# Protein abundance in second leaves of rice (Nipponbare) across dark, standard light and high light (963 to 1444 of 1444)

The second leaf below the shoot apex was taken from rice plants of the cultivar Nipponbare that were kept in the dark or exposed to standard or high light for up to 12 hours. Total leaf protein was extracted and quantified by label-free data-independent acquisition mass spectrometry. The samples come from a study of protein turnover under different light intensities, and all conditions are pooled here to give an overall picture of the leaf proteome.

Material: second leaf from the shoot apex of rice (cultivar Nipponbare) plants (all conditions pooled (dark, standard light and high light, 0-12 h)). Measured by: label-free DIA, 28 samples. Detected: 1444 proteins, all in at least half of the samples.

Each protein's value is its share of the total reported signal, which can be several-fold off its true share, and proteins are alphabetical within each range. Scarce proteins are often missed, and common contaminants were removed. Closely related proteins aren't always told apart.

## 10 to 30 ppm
symbol	name
2ODD11	2-oxoglutarate-dependent dioxygenase 11
2ODD33	Homoarginine-6-hydroxylase 2-ODD-233
4CLL5	4-coumarate--CoA ligase-like 5
AAH	Probable allantoate deiminase
ABCG53	ABC transporter G family member 53
ACS6	1-aminocyclopropane-1-carboxylate synthase 6
ACT3	Actin-3
ADF1	Actin-depolymerizing factor 1
ADF2	Actin-depolymerizing factor 2
AGO4A	Protein argonaute 4A
AGPL3	Glucose-1-phosphate adenylyltransferase large subunit 3, chloroplastic/amyloplastic
AMPD	Probable AMP deaminase
AOX1C	Ubiquinol oxidase 1c, mitochondrial
APX5	Probable L-ascorbate peroxidase 5, chloroplastic
ARF25	Auxin response factor 25
ARP7	Actin-related protein 7
ASR5	Abscisic stress-ripening protein 5
BAMY1	Beta-amylase 1, chloroplastic
BGLU12	Beta-glucosidase 12
BIO3-BIO1	Bifunctional dethiobiotin synthetase/7,8-diamino-pelargonic acid aminotransferase, mitochondrial
BIP103	Proton pump-interactor BIP103
BSL2	Serine/threonine-protein phosphatase BSL2 homolog
CBL1	Calcineurin B-like protein 1
CBP20	Nuclear cap-binding protein subunit 2
CBP3	Serine carboxypeptidase 3
CDKA-1	Cyclin-dependent kinase A-1
CDKC-2	Cyclin-dependent kinase C-2
CDKF-1	Cyclin-dependent kinase F-1
CGT	UDP-glycosyltransferase CGT
CHR719	Probable ATP-dependent DNA helicase CHR719
Cht8	Chitinase 8
CIPK25	CBL-interacting protein kinase 25
CLPD2	Chaperone protein ClpD2, chloroplastic
CPK12	Calcium-dependent protein kinase 12
CPK2	Calcium-dependent protein kinase 2
CPK28	Calcium-dependent protein kinase 28
CPK8	Calcium-dependent protein kinase 8
CRSH1	GTP diphosphokinase CRSH1, chloroplastic
CSLC3	Probable xyloglucan glycosyltransferase 3
CSLE6	Cellulose synthase-like protein E6
CUL1	Cullin-1
CYP714D1	Cytochrome P450 714D1
CYP734A2	Cytochrome P450 734A2
CYP75B3	Flavonoid 3'-monooxygenase CYP75B3
CYP93G2	Cytochrome P450 93G2
DER2	Derlin-2
DMAS1	Deoxymugineic acid synthase 1
ELP3	Elongator complex protein 3
ER1	LRR receptor-like serine/threonine-protein kinase ER1
ERDJ2	DnaJ protein ERDJ2
ERG3	Elicitor-responsive protein 3
ETFA	Electron transfer flavoprotein subunit alpha, mitochondrial
EXPB3	Expansin-B3
EXPB7	Expansin-B7
GATA17	GATA transcription factor 17
GL1-1	Very-long-chain aldehyde decarbonylase GL1-1
GLDH1	L-galactono-1,4-lactone dehydrogenase 1, mitochondrial
GRF11	Growth-regulating factor 11
GRXC4	Glutaredoxin-C4, chloroplastic
GRXC8	Glutaredoxin-C8
GSTU6	Probable glutathione S-transferase GSTU6
GYRB	DNA gyrase subunit B, chloroplastic/mitochondrial
HAK1	Potassium transporter 1
HCT1	Hydroxycinnamoyltransferase 1
HCT2	Hydroxycinnamoyltransferase 2
HEI10	E3 ubiquitin-protein ligase CCNB1IP1 homolog
HMA3	Cadmium/zinc-transporting ATPase HMA3
HOS58	Homeobox protein knotted-1-like 2
HSP17.9A	17.9 kDa class I heat shock protein
HSP17.9B	17.9 kDa heat shock protein 2
HSP18.0	18.0 kDa class II heat shock protein
HXK2	Hexokinase-2
ILL5	IAA-amino acid hydrolase ILR1-like 5
ILL9	IAA-amino acid hydrolase ILR1-like 9
infA	Translation initiation factor IF-1, chloroplastic
IRL3	Plant intracellular Ras-group-related LRR protein 3
ITPK5	Inositol-tetrakisphosphate 1-kinase 5
LOC_Os03g01970	Os03g0110400 protein
LOC_Os03g04050	non-specific serine/threonine protein kinase
LOC_Os03g05020	PIROGI, putative, expressed
LOC_Os03g08830	Expressed protein
LOC_Os03g10880	Os03g0206700 protein
LOC_Os03g14890	Mitochondrial import inner membrane translocase subunit Tim21
LOC_Os03g15800	Os03g0264700 protein
LOC_Os03g16000	Os03g0266700 protein
LOC_Os03g17000	UDP-glucose 4,6-dehydratase
LOC_Os03g18180	Os03g0292800 protein
LOC_Os03g19390	aminopyrimidine aminohydrolase
LOC_Os03g20170	ABC transporter family protein, expressed
LOC_Os03g21940	Ribosomal protein L19
LOC_Os03g21990	Os03g0339100 protein
LOC_Os03g22540	JmjC domain containing protein, expressed
LOC_Os03g25970	KH domain-containing protein, putative, expressed
LOC_Os03g26930	Carboxypeptidase
LOC_Os03g27970	Pre-mRNA-processing factor 17
LOC_Os03g29350	von Willebrand factor type A domain containing protein, expressed
LOC_Os03g31400	RING-type E3 ubiquitin transferase
LOC_Os03g32170	Os03g0436400 protein
LOC_Os03g37720	NB-ARC domain containing protein
LOC_Os03g40010	Expressed protein
LOC_Os03g40020	DEAD/DEAH box helicase family protein, putative, expressed
LOC_Os03g43850	DNA repair protein recA, chloroplast, putative, expressed
LOC_Os03g46480	RanBP1 domain containing protein, expressed
LOC_Os03g46740	ABC transporter family protein, expressed
LOC_Os03g48090	Os03g0685600 protein
LOC_Os03g49420	HEAT repeat family protein, expressed
LOC_Os03g52594	NOT2/NOT3/NOT5 family protein, expressed
LOC_Os03g52880	Transposon protein, putative, Mutator sub-class, expressed
LOC_Os03g57140	Expressed protein
LOC_Os03g59710	Os03g0811700 protein
LOC_Os03g62700	non-specific protein-tyrosine kinase
LOC_Os03g63740	Expressed protein
LOC_Os03g63910	Pentatricopeptide, putative, expressed
LOC_Os10g10170	Pentatricopeptide, putative, expressed
LOC_Os10g21930	Kelch motif family protein, expressed
LOC_Os10g24954	Ulp1 protease family, C-terminal catalytic domain containing protein
LOC_Os10g27060	Os10g0410700 protein
LOC_Os10g34340	F-box domain containing protein
LOC_Os10g36780	Prolyl carboxypeptidase like protein, putative, expressed
LOC_Os10g39010	Os10g0534500 protein
LOC_Os11g02610	RPT2, putative, expressed
LOC_Os11g04220	HEAT repeat family protein, expressed
LOC_Os11g07500	DEAD/DEAH box helicase family protein, expressed
LOC_Os11g09329	Os11g0199700 protein
LOC_Os11g10750	Carboxypeptidase
LOC_Os11g11210	ATP-dependent protease La, putative
LOC_Os11g17014	NB-ARC domain containing protein, expressed
LOC_Os11g18880	UBX domain, putative
LOC_Os11g24560	Protein transport protein SEC23
LOC_Os11g29990	NB-ARC domain containing protein
LOC_Os11g36060	Os11g0568600 protein
LOC_Os11g38020	Os11g0592700 protein
LOC_Os11g40510	Os11g0620100 protein
LOC_Os11g41890	Os11g0637700 protein
LOC_Os11g43420	NB-ARC domain containing protein, expressed
LOC_Os11g43890	Expressed protein
LOC_Os11g45050	NB-ARC domain containing protein, expressed
LOC_Os11g45180	NB-ARC domain containing protein
LOC_Os12g03070	FHA domain containing protein, expressed
LOC_Os12g03540	Expressed protein
LOC_Os12g03880	60S acidic ribosomal protein P0
LOC_Os12g06100	Os12g0157200 protein
LOC_Os12g06520	BZIP transcriptional activator RSG, putative, expressed
LOC_Os12g06670	non-specific serine/threonine protein kinase
LOC_Os12g07260	DNA-binding protein, putative, expressed
LOC_Os12g07350	tRNA-nucleotidyltransferase, putative, expressed
LOC_Os12g07450	Os12g0172500 protein
LOC_Os12g08790	Expressed protein
LOC_Os12g29400	ABA-responsive protein, putative, expressed
LOC_Os12g35890	Os12g0543600 protein
LOC_Os12g36170	G14587-6, putative, expressed
LOC_Os12g36950	CTP synthase
LOC_Os12g37650	Expressed protein
LOC_Os12g37770	NB-ARC domain containing protein, expressed
LOC_Os12g40490	LIM domain-containing protein, putative, expressed
LOC_Os12g41290	Spc97/Spc98 family protein, expressed
LOC_Os12g42150	Transducin family protein, putative, expressed
LOC_Os12g42870	Dihydrofolate synthetase/folylpolyglutamate synthetase, putative, expressed
LOC_Os12g43590	Pyridine nucleotide-disulfide oxidoreductase domain-containing protein 2
LOG	Cytokinin riboside 5'-monophosphate phosphoribohydrolase LOG
MADS55	MADS-box transcription factor 55
MKK1	Mitogen-activated protein kinase kinase 1
ML2	Protein MEI2-like 2
ML5	Protein MEI2-like 5
MPK12	Mitogen-activated protein kinase 12
MRS2-B	Magnesium transporter MRS2-B
MS	Malate synthase
MSI1	Histone-binding protein MSI1
MST3	Sugar transport protein MST3
MT3A	Metallothionein-like protein 3A
MTP3	Metal tolerance protein 3
MUB4	Membrane-anchored ubiquitin-fold protein 4
MYC2	Transcription factor MYC2
NANMT1	Nicotinate N-methyltransferase 1
NMCP1B	Nuclear matrix constituent protein 1b
NYC1	Probable chlorophyll(ide) b reductase NYC1, chloroplastic
OBGC1	Probable GTP-binding protein OBGC1, chloroplastic
Os01g0256900	Probable U6 snRNA-associated Sm-like protein LSm4
Os01g0267300	Putative serpin-Z12
Os01g0618400	DEAD-box ATP-dependent RNA helicase 25
Os01g0723600	Ribose-phosphate pyrophosphokinase 3, chloroplastic
Os01g0834700	Zinc finger CCCH domain-containing protein 11
Os01g0954000	Probable NADPH:quinone oxidoreductase 2
Os01g0969100	UDP-D-apiose/UDP-D-xylose synthase
Os02g0127700	Ribose-phosphate pyrophosphokinase 1, chloroplastic
Os02g0178400	Protein transport protein Sec61 subunit gamma
Os02g0672600	Probable N(6)-adenosine-methyltransferase MT-A70-like
Os02g0714600	Ribose-phosphate pyrophosphokinase 4
Os02g0826100	DEAD-box ATP-dependent RNA helicase 48
Os03g0215900	Pentatricopeptide repeat-containing protein ATP4 homolog, chloroplastic
Os03g0219700	DEAD-box ATP-dependent RNA helicase 47B
Os03g0283600	Cardiolipin synthase (CMP-forming)
Os03g0298800	U2 small nuclear ribonucleoprotein B''
Os03g0308500	DEAD-box ATP-dependent RNA helicase 24
Os03g0429000	Cysteine proteinase inhibitor 8
Os03g0565500	Elongation factor G, mitochondrial
Os03g0620400	B3 domain-containing protein Os03g0620400
Os03g0668900	Acidic leucine-rich nuclear phosphoprotein 32-related protein 2
Os03g0708600	DEAD-box ATP-dependent RNA helicase 21
Os03g0766100	10 kDa prolamin
Os04g0175900	Probable inactive methyltransferase Os04g0175900
Os04g0252200	Probable cleavage and polyadenylation specificity factor subunit 1
Os04g0337500	Probable aldo-keto reductase 1
Os04g0350100	Cysteine proteinase inhibitor 10
Os04g0379900	Stearoyl-[acyl-carrier-protein] 9-desaturase 5, chloroplastic
Os04g0533000	DEAD-box ATP-dependent RNA helicase 6
Os04g0560400	Putative alpha-L-fucosidase 1
Os04g0602400	Maltose excess protein 1-like, chloroplastic
Os04g0671100	Probable adenylate kinase 6, chloroplastic
Os05g0239150	Zinc finger BED domain-containing protein RICESLEEPER 1
Os05g0428700	Potassium channel AKT2
Os05g0557000	Large ribosomal subunit protein eL43y
Os06g0129400	SPX domain-containing membrane protein Os06g0129400
Os06g0170500	Zinc finger CCCH domain-containing protein 40
Os06g0246500	Pyruvate dehydrogenase E1 component subunit alpha-2, mitochondrial
Os06g0265000	Asparagine synthetase [glutamine-hydrolyzing] 2
Os07g0143700	DEAD-box ATP-dependent RNA helicase 53
Os07g0167100	Glutamine-dependent NAD(+) synthetase
Os07g0195400	Phosphoacetylglucosamine mutase
Os07g0281000	Zinc finger CCCH domain-containing protein 49
Os07g0301200	DEAD-box ATP-dependent RNA helicase 5
Os07g0555200	Eukaryotic translation initiation factor 4G
Os07g0638400	1-Cys peroxiredoxin B
Os08g0127700	Pre-mRNA-splicing factor SLU7
Os08g0205900	Probable gamma-aminobutyrate transaminase 3, mitochondrial
Os08g0416100	DEAD-box ATP-dependent RNA helicase 29
Os09g0362500	Aminopeptidase M1-C
Os09g0364000	Zinc finger CCCH domain-containing protein 59
Os09g0401200	TPR repeat-containing thioredoxin TDX
Os10g0370000	Probable protein phosphatase 2C 71
Os11g0224800	Putative serpin-Z8
Os11g0244800	PHD finger protein ALFIN-LIKE 8
Os12g0145700	Pyruvate kinase 2, cytosolic
Os12g0163300	Deoxyhypusine hydroxylase-A
Os12g0285500	Probable Ufm1-specific protease
OST1A	Dolichyl-diphosphooligosaccharide--protein glycosyltransferase subunit 1A
OST3	Probable dolichyl-diphosphooligosaccharide--protein glycosyltransferase subunit 3
PAD1	Proteasome subunit alpha type-7-B
PDIL1-4	Protein disulfide isomerase-like 1-4
PDIL5-1	Protein disulfide isomerase-like 5-1
PES	Pescadillo homolog
PEX11-5	Peroxisomal membrane protein 11-5
PHR	Deoxyribodipyrimidine photo-lyase
PHT1	Putrescine hydroxycinnamoyltransferase 1
PHT4;4	Probable anion transporter 4, chloroplastic
PIOX	Alpha-dioxygenase PIOX
PIP1-3	Aquaporin PIP 1-3
PL10A	DEAD-box ATP-dependent RNA helicase 37
PRMT1	Protein arginine N-methyltransferase 1
PRMT7	Protein arginine N-methyltransferase 7
PSY2	Phytoene synthase 2, chloroplastic
PUB12	U-box domain-containing protein 12
RAB5A	Ras-related protein Rab5A
RBBI3.3	Bowman-Birk type bran trypsin inhibitor
RBOHB	Respiratory burst oxidase homolog protein B
RCN11	Beta-1,2-xylosyltransferase RCN11
RGB1	Guanine nucleotide-binding protein subunit beta
RGP1	Ras-related protein RGP1
RPL30	Large ribosomal subunit protein eL30
RPL9	Large ribosomal subunit protein uL6
RPN7	26S proteasome non-ATPase regulatory subunit 6
RPS15	Small ribosomal subunit protein uS19
RR26	Two-component response regulator ORR26
RSZP21	Serine/arginine-rich splicing factor RSZ21
SALT	Salt stress-induced protein
SAPK2	Serine/threonine-protein kinase SAPK2
SAT2	Probable serine acetyltransferase 2
SERK4	LRR receptor kinase SERK2
SHL2	Probable RNA-dependent RNA polymerase SHL2
SHOC1	Protein SHORTAGE IN CHIASMATA 1 homolog
SKIPA	SNW/SKI-interacting protein A
Smt1-1	Cycloartenol-C-24-methyltransferase 1
SPDSYN1	Spermidine synthase 1
SPPL4	Signal peptide peptidase-like 4
SSIIIA	Soluble starch synthase 3a, chloroplastic/amyloplastic
STT3B	Dolichyl-diphosphooligosaccharide--protein glycosyltransferase subunit STT3B
SUS1	Sucrose synthase 1
SWEET1A	Bidirectional sugar transporter SWEET1a
SYP121	Syntaxin-121
TGA2.1	Transcription factor TGA2.1
TGA2.3	Transcription factor TGA2.3
TPC1	Two pore calcium channel protein 1
TPK1	Thiamine pyrophosphokinase 1
TRS120	Trafficking protein particle complex II-specific subunit 120 homolog
U2AF35B	Splicing factor U2af small subunit B
U2AF65B	Splicing factor U2af large subunit B
UGLYAH	Probable (S)-ureidoglycine aminohydrolase
UGT88C3	Malvidin galactosylase UGT88C3
UREG	Urease accessory protein G
USP	UDP-sugar pyrophosphorylase
VIT1	Vacuolar iron transporter 1
VLN3	Villin-3
VPS9A	Vacuolar protein sorting-associated protein 9A
XCT	Protein XAP5 CIRCADIAN TIMEKEEPER
YL1	Protein YELLOW LEAF 1, choloroplastic
ZHD3	Zinc-finger homeodomain protein 3
ZHD5	Zinc-finger homeodomain protein 5

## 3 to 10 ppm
symbol	protein_name
ABCG25	ABC transporter G family member 25
ABCG37	ABC transporter G family member 37
ABCG42	ABC transporter G family member 42
ALN	Probable allantoinase
APY2	Probable apyrase 2
APY3	Probable apyrase 3
ASB1	Anthranilate synthase beta subunit 1, chloroplastic
BGLU1	Beta-glucosidase 1
BGLU4	Beta-glucosidase 4
CBT	Calmodulin-binding transcription activator CBT
CCC2	Cation-chloride cotransporter 2
CDKG-2	Cyclin-dependent kinase G-2
CERK1	Chitin elicitor receptor kinase 1
CESA11	Putative cellulose synthase A catalytic subunit 11 [UDP-forming]
CINV1	Cytosolic invertase 1
CIPK19	CBL-interacting protein kinase 19
CYCP1-1	Cyclin-P1-1
CYP75B4	Flavonoid 3'-monooxygenase CYP75B4
DAHPS1	Phospho-2-dehydro-3-deoxyheptonate aldolase 1, chloroplastic
DAO	2-oxoglutarate-dependent dioxygenase DAO
ERV1	FAD-linked sulfhydryl oxidase ERV1
FH16	Formin-like protein 16
FH3	Formin-like protein 3
G1L1	Protein G1-like1
GATA18	GATA transcription factor 18
GCN5	Histone acetyltransferase GCN5
GH3.2	Probable indole-3-acetic acid-amido synthetase GH3.2
GLU2	Endoglucanase 10
GPA3	Protein GLUTELIN PRECURSOR ACCUMULATION 3
H2B.9	Histone H2B.9
HAK20	Potassium transporter 20
HATB	Probable histone acetyltransferase type B catalytic subunit
HRD1	ERAD-associated E3 ubiquitin-protein ligase HRD1
HSFA5	Heat stress transcription factor A-5
HSP18.1	18.1 kDa class I heat shock protein
HUB2	E3 ubiquitin-protein ligase BRE1-like 2
HXK7	Hexokinase-7
HXK8	Hexokinase-8
IPK1	Inositol-pentakisphosphate 2-kinase IPK1
IRL7	Plant intracellular Ras-group-related LRR protein 7
ISA2	Isoamylase 2, chloroplastic
ISA3	Isoamylase 3, chloroplastic
KIN14R	Kinesin-like protein KIN-14R
KIN17	KIN17-like protein
KU80	ATP-dependent DNA helicase 2 subunit KU80
LOC_Os03g01720	RING-type domain-containing protein
LOC_Os03g02320	Os03g0114300 protein
LOC_Os03g06440	RNA helicase
LOC_Os03g06890	Expressed protein
LOC_Os03g07800	Os03g0174100 protein
LOC_Os03g10450	Threonylcarbamoyl-AMP synthase
LOC_Os03g14900	NB-ARC domain containing protein, expressed
LOC_Os03g15540	HEAT repeat family protein, expressed
LOC_Os03g18420	CHCH domain containing protein, expressed
LOC_Os03g19720	EF hand family protein, expressed
LOC_Os03g20180	YTH domain-containing family protein
LOC_Os03g21020	Os03g0326600 protein
LOC_Os03g26260	NB-ARC domain containing protein
LOC_Os03g29980	ACT domain-containing protein ACR
LOC_Os03g33520	Exocyst subunit Exo70 family protein
LOC_Os03g52120	Expressed protein
LOC_Os03g57760	25.3 kDa vesicle transport protein, putative, expressed
LOC_Os03g58060	5'-3' exoribonuclease
LOC_Os10g25430	Serine-threonine protein phosphatase, putative, expressed
LOC_Os10g28610	Expressed protein
LOC_Os10g29110	BTB/POZ domain containing protein, expressed
LOC_Os10g31970	ATP-dependent helicase ATRX
LOC_Os10g34884	Transposon protein, putative, unclassified, expressed
LOC_Os10g36530	MutS domain V family protein, expressed
LOC_Os10g36870	Os10g0512700 protein
LOC_Os10g39870	Cytochrome c biogenesis protein CcmE family, putative, expressed
LOC_Os11g01170	Os11g0102600 protein
LOC_Os11g03650	NB-ARC domain containing protein, expressed
LOC_Os11g04390	RNA recognition motif family protein, expressed
LOC_Os11g07480	Expressed protein
LOC_Os11g11060	glucuronokinase
LOC_Os11g11100	BZIP transcription factor family protein, expressed
LOC_Os11g14170	Similar to periplasmic serine proteinase
LOC_Os11g14950	Acetolactate synthase, small subunit, putative
LOC_Os11g29850	ABC transporter family protein, expressed
LOC_Os11g29970	NB-ARC domain containing protein, expressed
LOC_Os11g30060	NB-ARC domain containing protein
LOC_Os11g34850	Maf family protein, putative, expressed
LOC_Os11g42230	F-box domain containing protein
LOC_Os11g44990	NB-ARC domain containing protein, expressed
LOC_Os12g01580	MATE efflux family protein, expressed
LOC_Os12g40540	Expressed protein
LOGL1	Probable cytokinin riboside 5'-monophosphate phosphoribohydrolase LOGL1
LRR1	Leucine-rich repeat protein 1
LTP	Non-specific lipid-transfer protein 1
MAP70.1	Microtubule-associated protein 70-1
MDAR1	Monodehydroascorbate reductase 1, peroxisomal
MPK3	Mitogen-activated protein kinase 3
MPK5	Mitogen-activated protein kinase 5
MRS2-I	Magnesium transporter MRS2-I
NIN3	Neutral/alkaline invertase 3, chloroplastic
Os01g0549400	DEAD-box ATP-dependent RNA helicase 40
Os01g0624000	Neutral ceramidase
Os01g0744400	Golgin-84
Os01g0794400	Probable nucleoredoxin 2
Os02g0581300	ASC1-like protein 1
Os02g0678200	SPX domain-containing membrane protein Os02g45520
Os02g0831100	Zinc finger CCCH domain-containing protein 19
Os03g0232800	Lecithin-cholesterol acyltransferase-like 1
Os03g0283200	Protein IN2-1 homolog A
Os04g0252400	Probable protein transport Sec1a
Os04g0281900	CASP-like protein 2A1
Os04g0398600	Probable glucuronosyltransferase Os04g0398600
Os04g0447100	Putative lipoxygenase 5
Os04g0620700	Nucleolin 2
Os05g0117600	E3 UFM1-protein ligase 1 homolog
Os05g0539400	Beta-galactosidase 8
Os06g0109600	UMP-CMP kinase 1
Os06g0651600	Probable protein phosphatase 2C 58
Os06g0715300	Endoglucanase 18
Os07g0190000	Probable 1-deoxy-D-xylulose-5-phosphate synthase 2, chloroplastic
Os07g0646100	Probable protein phosphatase 2C 65
Os08g0135800	Zinc finger CCCH domain-containing protein 55
Os09g0567700	Protein HIRA
Os10g0502400	Glutamyl-tRNA reductase, chloroplastic
Os12g0515500	Zinc finger CCCH domain-containing protein 67
Os12g0616900	Pyruvate dehydrogenase E1 component subunit beta-3, chloroplastic
OS9	Protein OS-9 homolog
OSK4	Serine/threonine protein kinase OSK4
P58A	DnaJ protein P58IPK homolog A
PDIL1-5	Protein disulfide isomerase-like 1-5
PHT1-8	Probable inorganic phosphate transporter 1-8
PHT4;1	Probable anion transporter 1, chloroplastic
PP2C13	Probable protein phosphatase 2C member 13, mitochondrial
PRMT5	Protein arginine N-methyltransferase 5
PTAC12	Protein PLASTID TRANSCRIPTIONALLY ACTIVE 12, chloroplastic
R40G3	Ricin B-like lectin R40G3
RAPTOR2	Regulatory-associated protein of TOR 2
RDR3	Probable RNA-dependent RNA polymerase 3
RFC2	Replication factor C subunit 2
RGA5	Disease resistance protein RGA5
RGP2	Ras-related protein RGP2
RIBF	FAD synthetase, chloroplastic
RPA2B	Replication protein A 32 kDa subunit B
RPL18A	Large ribosomal subunit protein eL20
SAPK3	Serine/threonine-protein kinase SAPK3
SERR	Serine racemase
SSG4	Protein SUBSTANDARD STARCH GRAIN 4, chloroplastic
TAP46	PP2A regulatory subunit TAP46
TRX1	Histone-lysine N-methyltransferase TRX1
TUBB4	Tubulin beta-4 chain
UGE-3	UDP-glucose 4-epimerase 3
XDH	Xanthine dehydrogenase

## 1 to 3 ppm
gene	name
ACBP4	Acyl-CoA-binding domain-containing protein 4
ADF11	Actin-depolymerizing factor 11
AGO13	Protein argonaute 13
CDC6	Cell division control protein 6 homolog
CYP93G1	Cytochrome P450 93G1
DRM3	Probable inactive DNA (cytosine-5)-methyltransferase DRM3
LFR	Armadillo repeat-containing protein LFR
LOC_Os03g06070	La domain containing protein, expressed
LOC_Os03g15040	FAR1 family protein, expressed
LOC_Os10g34470	HD domain containing protein, expressed
LOC_Os10g37480	Protein kinase domain containing protein, expressed
LOC_Os11g28980	Gpi16 subunit, GPI transamidase component family protein, expressed
LOC_Os12g41930	Os12g0613500 protein
ORRM1	Organelle RRM domain-containing protein 1, chloroplastic
Os01g0868300	DNA polymerase alpha catalytic subunit
Os02g0224200	Serine/threonine protein phosphatase 2A 55 kDa regulatory subunit B beta isoform
Os02g0301000	Zinc finger CCCH domain-containing protein 15
Os05g0128200	Zinc finger CCCH domain-containing protein 33
Os06g0618100	Zinc finger CCCH domain-containing protein 44
Os07g0566200	Probable protein phosphatase 2C 64
Os07g0613300	Exportin-T
Os10g0415800	Acylamino-acid-releasing enzyme 2
RBCS	Ribulose bisphosphate carboxylase small subunit, chloroplastic 1
RFC1	Replication factor C subunit 1
RGG2	Guanine nucleotide-binding protein subunit gamma 2
RPA1A	Replication protein A 70 kDa DNA-binding subunit A
rpl32	Large ribosomal subunit protein bL32c
SFR2	Beta-glucosidase-like SFR2, chloroplastic
SWEET4	Bidirectional sugar transporter SWEET4
TRAB1	bZIP transcription factor TRAB1
TTA	Protein TITANIA

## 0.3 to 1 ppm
gene	name
BASS3	Probable sodium/metabolite cotransporter BASS3, chloroplastic
LOC_Os11g31890	protein-serine/threonine phosphatase
NINJA1	Protein NINJA homolog 1
Os02g0460200	Flowering-promoting factor 1-like protein 3
Os06g0563300	Serine/threonine protein phosphatase 2A 55 kDa regulatory subunit B alpha isoform
SKP20	SKP1-like protein 20